OsJ_27133 (Uncharacterized protein) in Oryza sativa

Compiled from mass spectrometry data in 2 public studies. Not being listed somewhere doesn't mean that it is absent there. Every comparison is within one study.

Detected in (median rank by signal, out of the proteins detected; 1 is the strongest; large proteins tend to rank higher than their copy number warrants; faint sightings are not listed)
  seed [no. 2500 of 6000 (1 study)]
  leaf [no. 4800 of 7700 (2 studies, 4200 to 5400)]

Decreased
  leaves of two-week-old hydroponically grown rice plants | 150 mM NaCl (12 h) vs untreated | 1.9-fold (n=3)

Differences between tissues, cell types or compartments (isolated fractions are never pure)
  Oryza sativa | seed vs leaf | 2.9-fold higher (n=3)